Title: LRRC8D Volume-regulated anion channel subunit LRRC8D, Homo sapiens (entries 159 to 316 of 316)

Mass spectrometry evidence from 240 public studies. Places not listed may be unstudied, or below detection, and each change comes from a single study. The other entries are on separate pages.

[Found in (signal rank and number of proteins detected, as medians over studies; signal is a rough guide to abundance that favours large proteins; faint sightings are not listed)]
* SU.86.86 cells	#5000 of 7900 (1 study)
* iPSC-derived cardiomyocytes	#5900 of 11000 (1 study)
* KM12 cells	#4600 of 6700 (1 study)
* MelJuSo cells	#4600 of 6700 (1 study)
* 293T cells	#5000 of 7600 (1 study)
* HEK293 cells	#5200 of 8100 (7 studies, 3200 to 6200)
* SW480 cells	#4800 of 6900 (1 study)
* HUVEC	#5500 of 8900 (2 studies, 4900 to 6000)
* 293T cells (Homo sapiens with Severe acute respiratory syndrome coronavirus 2)	#5100 of 7600 (1 study)
* induced pluripotent stem cells	#5200 of 8100 (5 studies, 4800 to 6500)
* ovarian tumor	#5100 of 7300 (1 study)
* BLM cells	#5200 of 7700 (1 study)
* HMy2.C1R cells	#5200 of 7700 (1 study)
* colorectal tumor	#6000 of 10000 (1 study)
* OPM-2 cells	#5400 of 8100 (1 study)
* SH-SY5Y cells	#5900 of 9400 (3 studies, 5500 to 6400)
* iPSC-derived dopaminergic neurons	#5700 of 8800 (1 study)
* Jurkat cells	#5600 of 8400 (2 studies, 5100 to 6200)
* DLD-1 cells	#6000 of 9300 (2 studies, 5700 to 6400)
* Merkel cell carcinoma xenograft tumor (Homo sapiens with Mus musculus)	#6400 of 11000 (1 study)
* lentoid bodies	#5800 of 8700 (1 study)
* PANC-1 cells	#5800 of 8500 (2 studies, 5700 to 5800)
* foreskin fibroblasts	#5900 of 9000 (1 study)
* LPS141 cells	#5700 of 8200 (1 study)
* HT-1080 cells	#5800 of 8500 (2 studies, 5500 to 6200)
* U2OS cells	#5800 of 8300 (2 studies, 5600 to 6100)
* embryoid bodies	#6500 of 9500 (1 study)

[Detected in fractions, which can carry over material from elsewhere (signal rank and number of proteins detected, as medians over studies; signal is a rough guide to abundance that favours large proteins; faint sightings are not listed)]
* plasma cells, cell surface	#120 of 3500 (1 study)
* pancreatic stellate cells, cell surface	#110 of 1800 (1 study)
* BEL-1 cells, cell surface	#130 of 2300 (1 study)
* TOM-1 cells, cell surface	#130 of 2300 (1 study)
* B-ALL cell lines, cell surface	#77 of 750 (1 study)
* RS4;11 cells, cell surface	#160 of 2600 (1 study)
* myeloma cell lines, cell surface	#89 of 850 (1 study)
* REH cells, cell surface	#150 of 2300 (1 study)
* SEM cells, cell surface	#160 of 2400 (1 study)
* RPMI 8226 cells, cell surface	#220 of 2900 (2 studies, 170 to 270)
* HF-TERT fibroblasts, cell surface (Homo sapiens with human cytomegalovirus)	#180 of 1700 (1 study)
* MIA PaCa-2 cells, cell surface	#160 of 1300 (1 study)
* BJAB cells, cell surface	#140 of 940 (1 study)
* SUP-B15 cells, cell surface	#220 of 2300 (1 study)
* ARH-77 cells, cell surface	#230 of 2500 (1 study)
* L363 cells, cell surface	#280 of 3000 (1 study)
* EBV B lymphoblastoid cells, cell surface	#290 of 2700 (1 study)
* BV-173 cells, cell surface	#280 of 2500 (1 study)
* KOPN-8 cells, cell surface	#270 of 2100 (1 study)
* HaCaT cells, cell surface	#210 of 1100 (1 study)
* HFFF-TERT fibroblasts, cell surface	#250 of 1200 (1 study)
* OVCAR-8 cells, cell surface	#260 of 1300 (1 study)
* PANC-1 cells, cell surface	#290 of 1400 (1 study)
* AMO-1 cells, cell surface	#510 of 2600 (3 studies, 310 to 580)
* 16HBE14o- cells, microvesicles	#660 of 3800 (1 study)
* lung adenocarcinoma cell lines, membranes	#650 of 2200 (1 study)
* 16HBE14o- cells, microvesicles (Homo sapiens with Mycobacteroides abscessus)	#970 of 4500 (1 study)
* MM.1S cells, cell surface	#790 of 2900 (1 study)
* retinal pigment epithelium, mitochondria-enriched fraction	#1100 of 4100 (1 study)
* A549 cells, early endosomes (Homo sapiens with Influenza A virus)	#1700 of 7400 (1 study)
* fibroblasts, organelles	#1700 of 6700 (1 study)
* metastatic melanoma tissue, extracellular vesicles	#1700 of 6000 (1 study)
* fibroblasts, organelles (Homo sapiens with Murine respirovirus)	#1800 of 6700 (1 study)
* glioblastoma cells, mitochondria-associated membranes	#2100 of 7500 (1 study)

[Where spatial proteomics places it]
* plasma membrane	Flp-In 293 cells, SGBS preadipocytes, iNeurons
* endoplasmic reticulum	THP-1 cells

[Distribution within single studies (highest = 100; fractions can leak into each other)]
* thyroid cancer cells 100, ovary cancer cell lines 87, upper aerodigestive tract cancer cell lines 83, urinary tract cancer cells 83, down to prostate cancer cell lines 45
* HCC70 cells 100, HCC1937 cells 76, BT-549 cells 54, SK-BR-3 cells 49, down to MCF7 cells 30
* HCC2157 cells 100, MDA-MB-468 cells 62, HCC1599 cells 62, BT-549 cells 58, down to MDA-MB-453 cells 42
* TOM-1 cells cell surface 100, REH cells cell surface 78, SEM cells cell surface 69, BEL-1 cells cell surface 62, down to KOPN-8 cells cell surface 27
* SKM-1 cells 100, SIG-M5 cells 73, MM1 cells 65, MV4-11 cells 63, down to RS4;11 cells 15
* NALL-1 cells 100, SUP-B15 cells 46, ALL-PO cells 36, 697 cells 34, down to MOLT-3 cells 15
* KYSE-270 cells 100, COR-L24 cells 86, SU.86.86 cells 14, TT cells 1
* A431 cells 100, BLM cells 43, LPS141 cells 36, K562 cells 29, down to NCI-H2030 cells 14
* LNCaP cells 100, HepG2 cells 48, A549 cells 24, MCF7 cells 20, down to GAMG cells 4
* NOMO-1 cells 100, MOLM-16 cells 74, K562 cells 21

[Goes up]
* 3D culture vs 2D adherent culture, control shGFP cells, in human A673 Ewing sarcoma cells: 1.3-fold (n=3)
* EBV infection (2 days) vs uninfected, in primary B cells isolated from human peripheral blood and cultured: 1.3-fold (n=3)
* EBV infection (4 days) vs uninfected, in primary B cells isolated from human peripheral blood and cultured: 1.3-fold (n=3)
* EBV infection (7 days) vs uninfected, in primary B cells isolated from human peripheral blood and cultured: 1.5-fold (n=3)
* EBV infection (14 days) vs uninfected, in primary B cells isolated from human peripheral blood and cultured: 1.6-fold (n=3)
* EBV infection (28 days) vs uninfected, in primary B cells isolated from human peripheral blood and cultured: 1.5-fold (n=3)
* alpha variant SARS-CoV-2 (7 days) vs not infected, in human Calu-3 lung adenocarcinoma cells: 1.4-fold (n=3)
* cortical organoids (BrainPhys medium) vs undifferentiated iPSCs, in 10-week cortical organoids differentiated from human induced pluripotent stem cells vs human induced pluripotent stem cells (UCLiOO017-A-1 line): 2.1-fold (n=3)
* covalent PIN1 inhibitor CL41 vs DMSO, in cultured human cells: 1.3-fold (n=2)
* doxycycline-induced EWSR1-ERG knockdown vs untreated, in human EW-3 Ewing sarcoma cells with doxycycline-inducible EWSR1-ERG shRNA: 17-fold (n=3)
* NUP58 hypomorphic mutant clones vs empty vector control, both early passage, in human HAP1 cells: 1.3-fold (n=3)
* hypoxia (1% O2, 1 week) vs normoxia (21% O2), in human HEK293 wild-type cells: 1.7-fold (n=3)
* doxycycline-induced SPG7 E409Q vs uninduced (DMSO), in human HEK cells with inducible His-tagged SPG7: 2.4-fold (n=5)
* 10 mM FAC vs untreated, in human Huh7 hepatoma cells: 1.6-fold (n=4)
* induced hepatocytes vs iPSCs, both control, in induced hepatocytes differentiated from human iPSCs in culture vs human induced pluripotent stem cells: 1.9-fold (n=5)
* day 4 vs day 0 of neuronal differentiation, in H9 human embryonic stem cells differentiating into induced neurons by NGN2 induction: 2.9-fold (n=2)
* day 6 vs day 0 of neuronal differentiation, in H9 human embryonic stem cells differentiating into induced neurons by NGN2 induction: 2.1-fold (n=2)
* day 8 vs day 0 of neuronal differentiation, in H9 human embryonic stem cells differentiating into induced neurons by NGN2 induction: 1.7-fold (n=2)
* day 10 vs day 0 of neuronal differentiation, in H9 human embryonic stem cells differentiating into induced neurons by NGN2 induction: 1.6-fold (n=2)
* day 12 vs day 0 of neuronal differentiation, in H9 human embryonic stem cells differentiating into induced neurons by NGN2 induction: 1.4-fold (n=2)
* day 14 of neuronal induction vs undifferentiated iPSCs, in human iPSC-derived cells carrying doxycycline-inducible NGN2, cultured feeder-free: 1.7-fold (n=3)
* day 11 of differentiation vs day 0 iPSCs, in human Ff-I01 iPSCs differentiated into hepatocyte-like cells in 2D culture: 2.6-fold (n=3)
* day 13 of differentiation vs day 0 iPSCs, in human Ff-I01 iPSCs differentiated into hepatocyte-like cells in 2D culture: 4.3-fold (n=3)
* day 17 of differentiation vs day 0 iPSCs, in human Ff-I01 iPSCs differentiated into hepatocyte-like cells in 2D culture: 3.3-fold (n=2)
* day 21 of differentiation vs day 0 iPSCs, in human Ff-I01 iPSCs differentiated into hepatocyte-like cells in 2D culture: 1.8-fold (n=3)
* basal-out suspension culture vs Matrigel culture, both in differentiation medium for 6 days, in human jejunal enteroids derived from adult stem cells: 6.4-fold (n=4)
* compound T (48 h) vs DMSO, in human LNCaP cells: 1.6-fold (n=3)
* TR-57 (150 nM, 48 h) vs DMSO vehicle, in human MDA-MB-231 triple-negative breast cancer cells: 1.7-fold (n=11)
* M1 polarization (LPS + IFN-gamma) vs M2 polarization (IL-4 + IL-13), in in vitro polarized macrophages derived from blood monocytes of healthy donors: 3.3-fold (n=3)
* IFN-γ (48 h) vs no IFN-γ, both with PTP4A1 siRNA, in human NCI-H1944 lung adenocarcinoma cells: 1.3-fold (n=3)
* EZH2 inhibitor vs DMSO, in human OCI-Ly18 diffuse large B cell lymphoma cells: 1.6-fold (n=4)
* EZH2 inhibitor vs DMSO, in human OCI-Ly8 diffuse large B cell lymphoma cells: 1.6-fold (n=4)
* sotorasib (3 days) vs DMSO, in human pancreatic ductal adenocarcinoma cells: 1.6-fold (n=3)
* sotorasib (5 days) vs DMSO, in human pancreatic ductal adenocarcinoma cells: 2.2-fold (n=3)
* day 8 vs day 0 of neuronal induction, 2D culture, in human ReNcell neural stem cells differentiated into neurons: 1.5-fold (n=2)
* day 3 vs day 0 of neuronal induction, 3D culture, in human ReNcell neural stem cells differentiated into neurons: 1.5-fold (n=2)
* day 8 vs day 0 of neuronal induction, 3D culture, in human ReNcell neural stem cells differentiated into neurons: 1.7-fold (n=2)
* day 18 vs day 0 of neuronal induction, 3D culture, in human ReNcell neural stem cells differentiated into neurons: 1.8-fold (n=2)
* palbociclib 6 days vs 2 days, in human RPE1 cells arrested in G1 with palbociclib: 1.3-fold (n=3)
* enlarged cells vs contact-inhibited cells, both in palbociclib for 6 days, in human RPE1 cells arrested in G1 with palbociclib: 1.4-fold (n=3)
* MVA infection (12 h) vs mock-infected (12 h), in PMA-differentiated human THP-1 macrophages: 1.4-fold (n=2)
* 2% DMSO vs N2B27 medium without DMSO, in human naive pluripotent stem cells differentiated in 2D culture toward trophectoderm: 1.7-fold
* DON vs untreated, in human U937 promonocytic cells: 1.3-fold (n=3)
* DON plus prostratin vs untreated, in human U937 promonocytic cells: 1.3-fold (n=3)

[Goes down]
* TGS1 knockdown vs control shRNA, in human acute myeloid leukaemia cells: 1.5-fold (n=3)
* 5 µM FRB44 vs untreated, in patient-derived GNS166 glioma stem cells cultured as adherent neural stem cell cultures: 1.9-fold (n=4)
* 5 µM FRB56 vs untreated, in patient-derived GNS166 glioma stem cells cultured as adherent neural stem cell cultures: 2-fold (n=4)
* miR-34a vs negative control siRNA, in human HEK293T cells: 1.4-fold (n=5)
* abasic-modified miR-34a vs negative control siRNA, in human HEK293T cells: 1.4-fold (n=5)
* DMAG-17 (3 days) vs untreated, in proliferative early-passage human IMR90 lung fibroblasts: 2.3-fold (n=3)
* day 4 of differentiation vs day 0 iPSCs, in human Ff-I01 iPSCs differentiated into hepatocyte-like cells in 2D culture: 1.6-fold (n=2)
* erdafitinib-resistant vs parental, in human JMSU1 bladder cancer cells: 1.5-fold (n=3)
* CDS2 knockout vs control sgRNA, in human K562 leukemia cells: 1.7-fold (n=4)
* 10 nM R1881 vs ethanol vehicle, in human LNCaP cells grown in charcoal-stripped serum medium: 1.8-fold (n=3)
* radioresistant vs parental (radiosensitive), in human MDA-MB-231 triple-negative breast cancer cells: 2.3-fold (n=3)
* Zika virus Pf13 (48 h) vs mock-infected, in human primary myoblasts from quadriceps muscle: quantified only in Mock 48 h (n=3)
* PMA-differentiated M0 macrophages vs undifferentiated THP-1 monocytes, in PMA-differentiated human THP-1 macrophages vs human THP-1 cells: 1.6-fold (n=3)
* temozolomide for 6 days vs untreated, in human U251 glioblastoma cells under continuous temozolomide treatment: 1.9-fold (n=5)
* temozolomide for 10 days vs untreated, in human U251 glioblastoma cells under continuous temozolomide treatment: 1.6-fold (n=5)
* temozolomide for 13 days vs untreated, in human U251 glioblastoma cells under continuous temozolomide treatment: 1.5-fold (n=5)
* temozolomide for 21 days vs untreated, in human U251 glioblastoma cells under continuous temozolomide treatment: 1.9-fold (n=5)

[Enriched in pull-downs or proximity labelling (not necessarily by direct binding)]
* wild-type KRAS PhastID pull-down vs no-bait control, in PhastID proximity-labeling streptavidin pull-downs from human A549 cells: quantified only in KRAS WT bait (n=3)
* KRAS G12C PhastID pull-down vs no-bait control, in PhastID proximity-labeling streptavidin pull-downs from human A549 cells: quantified only in KRAS G12C bait (n=3)
* anti-PD-L1 proximity biotinylation pull-down vs IgG1 isotype control, in streptavidin pull-downs of surface proximity-biotinylated proteins from human BLM melanoma cells: 3.8-fold (n=3)
* modified AMANZI A RNA pull-down vs sense control RNA pull-down, in RNA pull-downs from nuclear extract of human cultured cells: quantified only in AMANZI A modified (n=3)
* unmodified AMANZI A RNA pull-down vs sense control RNA pull-down, in RNA pull-downs from nuclear extract of human cultured cells: quantified only in AMANZI A unmodified (n=3)
* biotinylated glycoproteins vs non-biotinylated background, parental cells, in cell surface of human 293T cells: 220-fold (n=4)
* biotinylated glycoproteins vs non-biotinylated background, TECPR2 mutant cells, in cell surface of human 293T cells: 310-fold (n=4)
* anti-AAK1 IP from wild-type vs AAK1 knockout cells, in anti-AAK1 immunoprecipitates from human hTERT RPE1 cells: quantified only in wild-type IP (n=4)
* StcE E447D pull-down vs unenriched lysate, in StcE E447D mucin pull-downs from human K562 leukemia cell lysate vs human K562 leukemia cell lysate: 60-fold (n=3)
* APH1A-miniTurbo pull-down vs GFP-miniTurbo, both DMSO, in streptavidin pull-downs of miniTurbo proximity labelling in human KBM7 cells: 3.1-fold (n=3)
* galectin-9 IP vs isotype IgG IP, in anti-galectin-9 immunoprecipitates from human monocyte-derived dendritic cells vs anti-IgG isotype control immunoprecipitates from human monocyte-derived dendritic cells: quantified only in Gal9 IP (n=3)
* StcE E447D pull-down vs unenriched lysate, in StcE E447D mucin pull-downs from human OVCAR-3 ovarian cancer cell lysate vs human OVCAR-3 ovarian cancer cell lysate: 170-fold (n=3)
* StcE E447D pull-down vs unenriched lysate, in StcE E447D mucin pull-downs from human SK-BR-3 breast cancer cell lysate vs human SK-BR-3 breast cancer cell lysate: 1200-fold (n=3)
* Env BioID vs negative control, in BioID proximity-labelled proteins from human T-REx HEK293 cells: 7.8-fold (n=4)
* NS2A BioID vs negative control, in BioID proximity-labelled proteins from human T-REx HEK293 cells: 11-fold (n=3)
* NS2B BioID vs negative control, in BioID proximity-labelled proteins from human T-REx HEK293 cells: 6.7-fold (n=4)
* NS4A BioID vs negative control, in BioID proximity-labelled proteins from human T-REx HEK293 cells: 9.1-fold (n=4); this study has 2 more such comparisons

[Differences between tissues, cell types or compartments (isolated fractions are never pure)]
* nucleus vs cytosol, resting cells, in Homo sapiens CD4+ T cells: 4.4-fold higher (n=3)
* membrane/organelle fraction vs cytosol, resting cells, in Homo sapiens CD4+ T cells: 5.3-fold higher (n=3)
* MoVes vs small EVs, in extracellular vesicles from human MDA-MB-231 breast cancer cells: 1.6-fold higher (n=3)
* RS4;11 B-ALL cells vs EBV B lymphoblastoid cells, in Homo sapiens cell surface: 1.8-fold higher (n=3)

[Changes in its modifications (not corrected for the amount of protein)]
* T251 phosphorylation (Q7L1W4): 10% serum (10 min) vs untreated, in human cardiac myocytes (HCM) in culture: 9.8-fold higher (n=4)
* T251 phosphorylation (Q7L1W4): 10% serum (10 min) vs untreated, in human DLD-1 cells: 18-fold higher (n=4)
* T251 phosphorylation (Q7L1W4): 10% serum (10 min) vs untreated, in human ML-1 cells: 100-fold higher (n=4)